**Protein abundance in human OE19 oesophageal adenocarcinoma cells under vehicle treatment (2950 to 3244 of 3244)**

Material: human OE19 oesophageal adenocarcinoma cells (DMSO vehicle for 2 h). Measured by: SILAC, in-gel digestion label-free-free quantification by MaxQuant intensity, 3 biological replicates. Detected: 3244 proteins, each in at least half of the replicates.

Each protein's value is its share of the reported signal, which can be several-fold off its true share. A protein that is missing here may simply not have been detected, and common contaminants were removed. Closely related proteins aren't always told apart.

BOLA1 BolA-like protein 1 — 2.6 ppm
DLGAP4 Disks large-associated protein 4 — 2.6 ppm
TIMM10 Mitochondrial import inner membrane translocase subunit Tim10 — 2.6 ppm, detected in 2 of 3
LZTFL1 Leucine zipper transcription factor-like protein 1 — 2.6 ppm
FLYWCH2 FLYWCH family member 2 — 2.6 ppm
MANBA Beta-mannosidase — 2.6 ppm, detected in 2 of 3
IL1RN Interleukin-1 receptor antagonist protein — 2.6 ppm
LYRM7 Complex III assembly factor LYRM7 — 2.6 ppm
POU2F1 POU domain, class 2, transcription factor 1 — 2.6 ppm, detected in 2 of 3
TACC1 Transforming acidic coiled-coil-containing protein 1 — 2.6 ppm
TBC1D10A TBC1 domain family member 10A — 2.6 ppm
SDF2 Stromal cell-derived factor 2 — 2.6 ppm
DEPTOR DEP domain-containing mTOR-interacting protein — 2.5 ppm
EXOSC9 Exosome complex component RRP45 — 2.5 ppm
MCUR1 Mitochondrial calcium uniporter regulator 1 — 2.5 ppm
WASHC5 WASH complex subunit 5 — 2.5 ppm, detected in 2 of 3
MAPKAPK2/TSSK3/PRKY/… MAP kinase-activated protein kinase 2 — 2.5 ppm
CAMK2G Calcium/calmodulin-dependent protein kinase type II subunit gamma — 2.5 ppm
NOXO1 NADPH oxidase organizer 1 — 2.5 ppm, detected in 2 of 3
RXRA/RXRG/RXRB Retinoic acid receptor RXR-alpha — 2.5 ppm, detected in 2 of 3
APC Adenomatous polyposis coli protein — 2.5 ppm, detected in 2 of 3
CARD19 Caspase recruitment domain-containing protein 19 — 2.5 ppm
CCDC25 Coiled-coil domain-containing protein 25 — 2.5 ppm
TOM1 Target of Myb1 membrane trafficking protein — 2.5 ppm
RNF170 E3 ubiquitin-protein ligase RNF170 — 2.4 ppm
THOC6 THO complex subunit 6 — 2.4 ppm
TMEM63B Mechanosensitive cation channel TMEM63B — 2.4 ppm, detected in 2 of 3
DNAH2 Dynein axonemal heavy chain 2 — 2.4 ppm, detected in 2 of 3
SHC1 SHC-transforming protein 1 — 2.4 ppm
TRMT1 tRNA (guanine(26)-N(2))-dimethyltransferase — 2.4 ppm
ATP9A Probable phospholipid-transporting ATPase IIA — 2.4 ppm
YTHDF2 YTH domain-containing family protein 2 — 2.3 ppm, detected in 2 of 3
TIMM9 Mitochondrial import inner membrane translocase subunit Tim9 — 2.3 ppm
CDH13 Cadherin-13 — 2.3 ppm, detected in 2 of 3
WASHC3 WASH complex subunit 3 — 2.3 ppm
LIPA Lysosomal acid lipase/cholesteryl ester hydrolase — 2.3 ppm
TMBIM6 Bax inhibitor 1 — 2.3 ppm
NPEPL1 Probable aminopeptidase NPEPL1 — 2.3 ppm
AFG2B ATPase family gene 2 protein homolog B — 2.3 ppm, detected in 2 of 3
ATP6AP1 V-type proton ATPase subunit S1 — 2.3 ppm
RTN2 Reticulon-2 — 2.3 ppm, detected in 2 of 3
ALPG/ALPP/ALPI Alkaline phosphatase, germ cell type — 2.3 ppm
FN1 Fibronectin — 2.3 ppm, detected in 2 of 3
CDC23 Cell division cycle protein 23 homolog — 2.3 ppm
GGCX Vitamin K-dependent gamma-carboxylase — 2.3 ppm
EFNB2 Ephrin-B2 — 2.3 ppm, detected in 2 of 3
MORF4L1 Mortality factor 4-like protein 1 — 2.3 ppm, detected in 2 of 3
TMSB4X Thymosin beta-4 — 2.3 ppm
DNAH7 Dynein axonemal heavy chain 7 — 2.3 ppm, detected in 2 of 3
TOM1L2 TOM1-like protein 2 — 2.2 ppm, detected in 2 of 3
GBP2 Guanylate-binding protein 2 — 2.2 ppm
METTL26 Methyltransferase-like 26 — 2.2 ppm
PES1 Pescadillo homolog — 2.2 ppm, detected in 2 of 3
ZZEF1 Zinc finger ZZ-type and EF-hand domain-containing protein 1 — 2.2 ppm, detected in 2 of 3
ZC3HAV1 Zinc finger CCCH-type antiviral protein 1 — 2.2 ppm, detected in 2 of 3
PKN1 Serine/threonine-protein kinase N1 — 2.2 ppm, detected in 2 of 3
NUP98 Nuclear pore complex protein Nup98-Nup96 — 2.2 ppm, detected in 2 of 3
TTC4 Tetratricopeptide repeat protein 4 — 2.2 ppm, detected in 2 of 3
HDGFL2 Hepatoma-derived growth factor-related protein 2 — 2.1 ppm, detected in 2 of 3
AKT2 RAC-beta serine/threonine-protein kinase — 2.1 ppm
TSPAN14 Tetraspanin-14 — 2.1 ppm, detected in 2 of 3
NDUFAF1 Complex I intermediate-associated protein 30, mitochondrial — 2.1 ppm
OCRL Inositol polyphosphate 5-phosphatase OCRL — 2.1 ppm, detected in 2 of 3
AKAP8L A-kinase anchor protein 8-like — 2.1 ppm
CMTR1 Cap-specific mRNA (nucleoside-2'-O-)-methyltransferase 1 — 2.1 ppm, detected in 2 of 3
HOOK3 Protein Hook homolog 3 — 2.1 ppm
PEX19/DCAF8 Peroxisomal biogenesis factor 19 — 2.1 ppm, detected in 2 of 3
PRCP Lysosomal Pro-X carboxypeptidase — 2.1 ppm
DPF2 Zinc finger protein ubi-d4 — 2.1 ppm, detected in 2 of 3
GPALPP1 GPALPP motifs-containing protein 1 — 2.1 ppm, detected in 2 of 3
WDR26 WD repeat-containing protein 26 — 2.1 ppm
ATG7 Ubiquitin-like modifier-activating enzyme ATG7 — 2.1 ppm, detected in 2 of 3
DDX27 Probable ATP-dependent RNA helicase DDX27 — 2 ppm, detected in 2 of 3
CISD1 CDGSH iron-sulfur domain-containing protein 1 — 2 ppm
GLS Glutaminase kidney isoform, mitochondrial — 2 ppm, detected in 2 of 3
AKT1S1 Proline-rich AKT1 substrate 1 — 2 ppm, detected in 2 of 3
MIA3 Transport and Golgi organization protein 1 homolog — 2 ppm
SNW1 SNW domain-containing protein 1 — 2 ppm, detected in 2 of 3
NOLC1 Nucleolar and coiled-body phosphoprotein 1 — 2 ppm, detected in 2 of 3
UBE3C Ubiquitin-protein ligase E3C — 2 ppm, detected in 2 of 3
PPOX Protoporphyrinogen oxidase — 2 ppm
ERAP1 Endoplasmic reticulum aminopeptidase 1 — 2 ppm, detected in 2 of 3
VAMP4 Vesicle-associated membrane protein 4 — 2 ppm
CDC27 Cell division cycle protein 27 homolog — 2 ppm, detected in 2 of 3
PTPRK Receptor-type tyrosine-protein phosphatase kappa — 2 ppm, detected in 2 of 3
NUDT16L1 Tudor-interacting repair regulator protein — 1.9 ppm
NELFA Negative elongation factor A — 1.9 ppm
VPS39 Vam6/Vps39-like protein — 1.9 ppm, detected in 2 of 3
WDR12 Ribosome biogenesis protein WDR12 — 1.9 ppm, detected in 2 of 3
FAM83H Protein FAM83H — 1.9 ppm
ACP2 Lysosomal acid phosphatase — 1.9 ppm
FBXL18 F-box/LRR-repeat protein 18 — 1.9 ppm
CLU Clusterin — 1.9 ppm, detected in 2 of 3
PPP1R3D Protein phosphatase 1 regulatory subunit 3D — 1.9 ppm, detected in 2 of 3
ATAD1 Outer mitochondrial transmembrane helix translocase — 1.9 ppm, detected in 2 of 3
FLII Protein flightless-1 homolog — 1.9 ppm, detected in 2 of 3
MRPS11 Small ribosomal subunit protein uS11m — 1.9 ppm
H2BC21/H2BC3/H2BC17/… Histone H2B type 2-E — 1.9 ppm, detected in 2 of 3
TJP3 Tight junction protein ZO-3 — 1.9 ppm
CC2D1A Coiled-coil and C2 domain-containing protein 1A — 1.8 ppm, detected in 2 of 3
SF3B1 Splicing factor 3B subunit 1 — 1.8 ppm, detected in 2 of 3
GABPA GA-binding protein alpha chain — 1.8 ppm
RPS6KA4 Ribosomal protein S6 kinase alpha-4 — 1.8 ppm, detected in 2 of 3
CEP43 Centrosomal protein 43 — 1.8 ppm
STRBP Spermatid perinuclear RNA-binding protein — 1.8 ppm
ADAM9 Disintegrin and metalloproteinase domain-containing protein 9 — 1.8 ppm
FHIP2A FHF complex subunit HOOK interacting protein 2A — 1.8 ppm
AASDHPPT L-aminoadipate-semialdehyde dehydrogenase-phosphopantetheinyl transferase — 1.8 ppm
CHMP7 Charged multivesicular body protein 7 — 1.8 ppm, detected in 2 of 3
RPL7L1 Ribosomal protein uL30-like — 1.8 ppm
TARS3 Threonine--tRNA ligase 2, cytoplasmic — 1.8 ppm, detected in 2 of 3
KPNA6 Importin subunit alpha-7 — 1.7 ppm, detected in 2 of 3
PPIE Peptidyl-prolyl cis-trans isomerase E — 1.7 ppm
PMM1 Phosphomannomutase 1 — 1.7 ppm
TBCD Tubulin-specific chaperone D — 1.7 ppm, detected in 2 of 3
MRPL55 Large ribosomal subunit protein mL55 — 1.7 ppm
DAXX Death domain-associated protein 6 — 1.7 ppm, detected in 2 of 3
GATD1 Glutamine amidotransferase-like class 1 domain-containing protein 1 — 1.7 ppm, detected in 2 of 3
EPS15 Epidermal growth factor receptor substrate 15 — 1.7 ppm, detected in 2 of 3
KIF2A Kinesin-like protein KIF2A — 1.7 ppm
ALKBH5 RNA demethylase ALKBH5 — 1.7 ppm, detected in 2 of 3
PDXP Chronophin — 1.7 ppm
SZRD1 SUZ RNA-binding domain-containing — 1.7 ppm, detected in 2 of 3
TSKU Tsukushi — 1.7 ppm, detected in 2 of 3
CBR3/CBR1 Carbonyl reductase [NADPH] 3 — 1.7 ppm
ENAH Protein enabled homolog — 1.7 ppm, detected in 2 of 3
TACC2 Transforming acidic coiled-coil-containing protein 2 — 1.7 ppm
CASP6 Caspase-6 — 1.7 ppm
SH3BP4 SH3 domain-binding protein 4 — 1.7 ppm, detected in 2 of 3
EBAG9 Receptor-binding cancer antigen expressed on SiSo cells — 1.6 ppm, detected in 2 of 3
BCL10 B-cell lymphoma/leukemia 10 — 1.6 ppm
GAPVD1 GTPase-activating protein and VPS9 domain-containing protein 1 — 1.6 ppm
MTMR9 Myotubularin-related protein 9 — 1.6 ppm, detected in 2 of 3
GCC1 GRIP and coiled-coil domain-containing protein 1 — 1.6 ppm, detected in 2 of 3
ALG6 Dolichyl pyrophosphate Man9GlcNAc2 alpha-1,3-glucosyltransferase — 1.6 ppm
TTC9 Tetratricopeptide repeat protein 9A — 1.6 ppm
ZC3H11A Zinc finger CCCH domain-containing protein 11A — 1.6 ppm, detected in 2 of 3
MED30 Mediator of RNA polymerase II transcription subunit 30 — 1.6 ppm
SCO2 Protein SCO2 homolog, mitochondrial — 1.6 ppm, detected in 2 of 3
TRMT1L tRNA (guanine(27)-N(2))-dimethyltransferase — 1.6 ppm, detected in 2 of 3
CADPS Calcium-dependent secretion activator 1 — 1.6 ppm, detected in 2 of 3
POP1 Ribonucleases P/MRP protein subunit POP1 — 1.6 ppm, detected in 2 of 3
LRRC8A Volume-regulated anion channel subunit LRRC8A — 1.6 ppm, detected in 2 of 3
BABAM1 BRISC and BRCA1-A complex member 1 — 1.6 ppm
MACC1 Metastasis-associated in colon cancer protein 1 — 1.6 ppm, detected in 2 of 3
GBA2 Non-lysosomal glucosylceramidase — 1.6 ppm, detected in 2 of 3
AKT1 RAC-alpha serine/threonine-protein kinase — 1.6 ppm
ITGA3 Integrin alpha-3 — 1.6 ppm, detected in 2 of 3
ITPKA Inositol-trisphosphate 3-kinase A — 1.5 ppm, detected in 2 of 3
STOM Stomatin — 1.5 ppm
LEO1 RNA polymerase-associated protein LEO1 — 1.5 ppm, detected in 2 of 3
STAT2 Signal transducer and activator of transcription 2 — 1.5 ppm, detected in 2 of 3
COMMD9 COMM domain-containing protein 9 — 1.5 ppm
BNIP3L BCL2/adenovirus E1B 19 kDa protein-interacting protein 3-like — 1.5 ppm, detected in 2 of 3
MRPS18B Small ribosomal subunit protein mS40 — 1.5 ppm, detected in 2 of 3
UTP25 U3 small nucleolar RNA-associated protein 25 homolog — 1.5 ppm, detected in 2 of 3
DBF4 Protein DBF4 homolog A — 1.5 ppm
TEAD3 Transcriptional enhancer factor TEF-5 — 1.5 ppm, detected in 2 of 3
PPP1R21 Protein phosphatase 1 regulatory subunit 21 — 1.5 ppm, detected in 2 of 3
CCZ1/CCZ1B Vacuolar fusion protein CCZ1 homolog — 1.5 ppm, detected in 2 of 3
ODR4 Protein odr-4 homolog — 1.5 ppm, detected in 2 of 3
TBC1D22A TBC1 domain family member 22A — 1.5 ppm, detected in 2 of 3
WASH3P/WASH2P/WASH6P Putative WAS protein family homolog 3 — 1.5 ppm, detected in 2 of 3
ACACA Acetyl-CoA carboxylase 1 — 1.5 ppm, detected in 2 of 3
YPEL5 Protein yippee-like 5 — 1.5 ppm
PEX6 Peroxisomal ATPase PEX6 — 1.5 ppm, detected in 2 of 3
BCL2L12 Bcl-2-like protein 12 — 1.5 ppm
REEP4 Receptor expression-enhancing protein 4 — 1.4 ppm
BCS1L Mitochondrial chaperone BCS1 — 1.4 ppm, detected in 2 of 3
ACTR10 Actin-related protein 10 — 1.4 ppm
TRIM14 Tripartite motif-containing protein 14 — 1.4 ppm, detected in 2 of 3
EIF3A Eukaryotic translation initiation factor 3 subunit A — 1.4 ppm, detected in 2 of 3
GAR1 H/ACA ribonucleoprotein complex subunit 1 — 1.4 ppm, detected in 2 of 3
NUMBL Numb-like protein — 1.4 ppm, detected in 2 of 3
SMG9 Nonsense-mediated mRNA decay factor SMG9 — 1.4 ppm, detected in 2 of 3
SDF2L1 Stromal cell-derived factor 2-like protein 1 — 1.4 ppm, detected in 2 of 3
ARRB2 Beta-arrestin-2 — 1.4 ppm, detected in 2 of 3
MMAA Methylmalonic aciduria type A protein, mitochondrial — 1.4 ppm, detected in 2 of 3
METTL3 N(6)-adenosine-methyltransferase catalytic subunit METTL3 — 1.4 ppm, detected in 2 of 3
TLN1 Talin-1 — 1.4 ppm, detected in 2 of 3
RAB6B Ras-related protein Rab-6B — 1.4 ppm, detected in 2 of 3
AIDA Axin interactor, dorsalization-associated protein — 1.3 ppm
PDPK2P/PDPK1 Putative 3-phosphoinositide-dependent protein kinase 2 — 1.3 ppm
PPP2R5A Serine/threonine-protein phosphatase 2A 56 kDa regulatory subunit alpha isoform — 1.3 ppm, detected in 2 of 3
MYORG Myogenesis-regulating glycosidase — 1.3 ppm
LIG3 DNA ligase 3 — 1.3 ppm, detected in 2 of 3
TOR1AIP2 Torsin-1A-interacting protein 2 — 1.3 ppm, detected in 2 of 3
PTAR1 Protein prenyltransferase alpha subunit repeat-containing protein 1 — 1.3 ppm
PALS2 Protein PALS2 — 1.3 ppm
TOP3B/TOP3A DNA topoisomerase 3-beta-1 — 1.3 ppm, detected in 2 of 3
PPP6R1 Serine/threonine-protein phosphatase 6 regulatory subunit 1 — 1.3 ppm, detected in 2 of 3
HNF4A Hepatocyte nuclear factor 4-alpha — 1.3 ppm, detected in 2 of 3
MZT2A/MZT2B Mitotic-spindle organizing protein 2A — 1.3 ppm
GATAD2A Transcriptional repressor p66-alpha — 1.3 ppm, detected in 2 of 3
VAC14 Protein VAC14 homolog — 1.3 ppm
SURF2 Surfeit locus protein 2 — 1.3 ppm, detected in 2 of 3
OPLAH 5-oxoprolinase — 1.3 ppm, detected in 2 of 3
NAA35 N-alpha-acetyltransferase 35, NatC auxiliary subunit — 1.3 ppm
RNASEL 2-5A-dependent ribonuclease — 1.3 ppm, detected in 2 of 3
SORL1 Sortilin-related receptor — 1.3 ppm
RAB23 Ras-related protein Rab-23 — 1.3 ppm, detected in 2 of 3
EXOSC5 Exosome complex component RRP46 — 1.2 ppm, detected in 2 of 3
EDEM3 ER degradation-enhancing alpha-mannosidase-like protein 3 — 1.2 ppm, detected in 2 of 3
WBP11 WW domain-binding protein 11 — 1.2 ppm, detected in 2 of 3
ANAPC2 Anaphase-promoting complex subunit 2 — 1.2 ppm, detected in 2 of 3
TBC1D24 TBC1 domain family member 24 — 1.2 ppm
NIP7 60S ribosome subunit biogenesis protein NIP7 homolog — 1.2 ppm
SCLY Selenocysteine lyase — 1.2 ppm
CDS1 Phosphatidate cytidylyltransferase 1 — 1.2 ppm
IFI35 Interferon-induced 35 kDa protein — 1.2 ppm, detected in 2 of 3
ELF3 ETS-related transcription factor Elf-3 — 1.2 ppm
TTC39B Tetratricopeptide repeat protein 39B — 1.2 ppm
RAD21 Double-strand-break repair protein rad21 homolog — 1.2 ppm, detected in 2 of 3
NCOA3 Nuclear receptor coactivator 3 — 1.2 ppm
BRD3 Bromodomain-containing protein 3 — 1.2 ppm, detected in 2 of 3
CNNM4 Metal transporter CNNM4 — 1.2 ppm
CT83 Kita-kyushu lung cancer antigen 1 — 1.1 ppm
MTMR1 Phosphatidylinositol-3-phosphate phosphatase MTMR1 — 1.1 ppm, detected in 2 of 3
INTS13 Integrator complex subunit 13 — 1.1 ppm
UXS1 UDP-glucuronic acid decarboxylase 1 — 1.1 ppm, detected in 2 of 3
AVEN Cell death regulator Aven — 1.1 ppm
SLC39A14 Metal cation symporter ZIP14 — 1.1 ppm, detected in 2 of 3
CIST1 Protein CIST1 — 1.1 ppm
PI4KB Phosphatidylinositol 4-kinase beta — 1.1 ppm, detected in 2 of 3
GLMN Glomulin — 1.1 ppm, detected in 2 of 3
BCR Breakpoint cluster region protein — 1.1 ppm, detected in 2 of 3
STAU2 Double-stranded RNA-binding protein Staufen homolog 2 — 1.1 ppm, detected in 2 of 3
MYL6B Myosin light chain 6B — 1.1 ppm, detected in 2 of 3
TERF2IP Telomeric repeat-binding factor 2-interacting protein 1 — 1.1 ppm, detected in 2 of 3
SH3PXD2B SH3 and PX domain-containing protein 2B — 1 ppm, detected in 2 of 3
RPP25 Ribonuclease P protein subunit p25 — 1 ppm, detected in 2 of 3
LIG1 DNA ligase 1 — 1 ppm, detected in 2 of 3
THOC1 THO complex subunit 1 — 1 ppm
TRIM3 Tripartite motif-containing protein 3 — 1 ppm, detected in 2 of 3
ARL6IP4 ADP-ribosylation factor-like protein 6-interacting protein 4 — 1 ppm
UPF3B Regulator of nonsense transcripts 3B — 1 ppm, detected in 2 of 3
KIAA1143 Uncharacterized protein KIAA1143 — 1 ppm, detected in 2 of 3
TBC1D10B TBC1 domain family member 10B — 1 ppm, detected in 2 of 3
GASK1B Golgi-associated kinase 1B — 1 ppm, detected in 2 of 3
SNX30 Sorting nexin-30 — 0.96 ppm
LARS1 Leucine--tRNA ligase, cytoplasmic — 0.96 ppm, detected in 2 of 3
MNAT1 CDK-activating kinase assembly factor MAT1 — 0.96 ppm, detected in 2 of 3
GTF3C2 General transcription factor 3C polypeptide 2 — 0.95 ppm, detected in 2 of 3
CDR2L Cerebellar degeneration-related protein 2-like — 0.94 ppm, detected in 2 of 3
TBC1D5 TBC1 domain family member 5 — 0.94 ppm, detected in 2 of 3
NUP107 Nuclear pore complex protein Nup107 — 0.93 ppm, detected in 2 of 3
CNOT6L/CNOT6 CCR4-NOT transcription complex subunit 6-like — 0.93 ppm, detected in 2 of 3
UBE2T Ubiquitin-conjugating enzyme E2 T — 0.91 ppm, detected in 2 of 3
SEMA4B Semaphorin-4B — 0.91 ppm, detected in 2 of 3
MYOM1 Myomesin-1 — 0.89 ppm, detected in 2 of 3
HERC4 Probable E3 ubiquitin-protein ligase HERC4 — 0.88 ppm, detected in 2 of 3
SLC9A1 Sodium/hydrogen exchanger 1 — 0.87 ppm
NMNAT1 Nicotinamide/nicotinic acid mononucleotide adenylyltransferase 1 — 0.87 ppm
SRRM2 Serine/arginine repetitive matrix protein 2 — 0.86 ppm, detected in 2 of 3
NSUN5 28S rRNA (cytosine-C(5))-methyltransferase — 0.86 ppm, detected in 2 of 3
CAPN7 Calpain-7 — 0.85 ppm, detected in 2 of 3
TPD52L1 Tumor protein D53 — 0.81 ppm
SUPT5H Transcription elongation factor SPT5 — 0.81 ppm, detected in 2 of 3
IGF2BP2 Insulin-like growth factor 2 mRNA-binding protein 2 — 0.8 ppm, detected in 2 of 3
FHIP1B FHF complex subunit HOOK-interacting protein 1B — 0.8 ppm, detected in 2 of 3
PITPNM1 Membrane-associated phosphatidylinositol transfer protein 1 — 0.8 ppm, detected in 2 of 3
ECT2 Protein ECT2 — 0.77 ppm, detected in 2 of 3
TSSC4 U5 small nuclear ribonucleoprotein TSSC4 — 0.76 ppm, detected in 2 of 3
PANK4 4'-phosphopantetheine phosphatase — 0.73 ppm, detected in 2 of 3
YTHDC1 YTH domain-containing protein 1 — 0.71 ppm, detected in 2 of 3
FLOT1 Flotillin-1 — 0.7 ppm, detected in 2 of 3
TBC1D2B TBC1 domain family member 2B — 0.69 ppm, detected in 2 of 3
DNAJB6 DnaJ homolog subfamily B member 6 — 0.68 ppm, detected in 2 of 3
DSN1 Kinetochore-associated protein DSN1 homolog — 0.67 ppm, detected in 2 of 3
MPZL1 Myelin protein zero-like protein 1 — 0.66 ppm, detected in 2 of 3
ASMTL Probable bifunctional dTTP/UTP pyrophosphatase/methyltransferase protein — 0.66 ppm
USE1 Vesicle transport protein USE1 — 0.66 ppm
AGFG2 Arf-GAP domain and FG repeat-containing protein 2 — 0.66 ppm, detected in 2 of 3
MMTAG2 Multiple myeloma tumor-associated protein 2 — 0.65 ppm, detected in 2 of 3
TOE1 Target of EGR1 protein 1 — 0.64 ppm, detected in 2 of 3
SLC26A6 Solute carrier family 26 member 6 — 0.64 ppm, detected in 2 of 3
TRPT1 tRNA 2'-phosphotransferase 1 — 0.64 ppm, detected in 2 of 3
ARHGAP17 Rho GTPase-activating protein 17 — 0.62 ppm, detected in 2 of 3
TMEM59 Transmembrane protein 59 — 0.62 ppm, detected in 2 of 3
NDC1 Nucleoporin NDC1 — 0.61 ppm, detected in 2 of 3
CAMLG Guided entry of tail-anchored proteins factor CAMLG — 0.6 ppm, detected in 2 of 3
ISCU Iron-sulfur cluster assembly enzyme ISCU — 0.6 ppm, detected in 2 of 3
DYRK1A/DYRK1B Dual specificity tyrosine-phosphorylation-regulated kinase 1A — 0.59 ppm, detected in 2 of 3
CEMIP2 Cell surface hyaluronidase CEMIP2 — 0.59 ppm, detected in 2 of 3
GFER FAD-linked sulfhydryl oxidase ALR — 0.58 ppm
TGOLN2 Trans-Golgi network integral membrane protein 2 — 0.58 ppm, detected in 2 of 3
EXOSC8 Exosome complex component RRP43 — 0.58 ppm, detected in 2 of 3
TAF9B/TAF9 Transcription initiation factor TFIID subunit 9B — 0.55 ppm, detected in 2 of 3
PPP1R12A Protein phosphatase 1 regulatory subunit 12A — 0.5 ppm, detected in 2 of 3
TAOK3 Serine/threonine-protein kinase TAO3 — 0.5 ppm, detected in 2 of 3
TNIK TRAF2 and NCK-interacting protein kinase — 0.5 ppm, detected in 2 of 3
RBPMS RNA-binding protein with multiple splicing — 0.49 ppm, detected in 2 of 3
ZNRF2 E3 ubiquitin-protein ligase ZNRF2 — 0.41 ppm, detected in 2 of 3
ITM2B Integral membrane protein 2B — 0.39 ppm, detected in 2 of 3
TJP1 Tight junction protein 1 — 0.3 ppm, detected in 2 of 3